== Cupriavidus necator rfaF2 – ADP-heptose:LPS heptosyltransferase II [Q0KD70] ==

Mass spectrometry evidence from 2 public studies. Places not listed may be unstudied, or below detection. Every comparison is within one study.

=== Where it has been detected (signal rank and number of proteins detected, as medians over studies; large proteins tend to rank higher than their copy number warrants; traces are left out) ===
  cultured cells: no. 940 of 3100 (2 studies, 420 to 1500)

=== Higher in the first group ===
  Cupriavidus necator H16 cells from substrate-limited chemostats; dilution rate 0.25 per h vs 0.05 per h, both fructose-limited: 2.7× (n=4)

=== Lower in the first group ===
  Cupriavidus necator H16 strain 2071 autotrophic cultures; 5% CO2 vs 0.05% CO2: 2.7× (n=3)